Title: BCAL1040 – Glycosyl transferases group 1 protein, Burkholderia cenocepacia [B4ECK2]

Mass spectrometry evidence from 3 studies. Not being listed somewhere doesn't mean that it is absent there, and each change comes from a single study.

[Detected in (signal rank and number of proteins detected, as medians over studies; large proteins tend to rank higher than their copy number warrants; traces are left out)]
- cultured cells  rank 1500 of 2600 (3 studies, 910 to 1900)

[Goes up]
- Burkholderia cenocepacia K56-2 whole cells grown in LB; pglL deletion vs wild type: 1.6x (n=5)
- Burkholderia cenocepacia K56-2 whole cells grown in LB; OGC deletion vs wild type: 2x (n=5)
- Burkholderia cenocepacia K56-2 whole cells grown in LB; pglL and OGC double deletion vs wild type: 1.9x (n=5)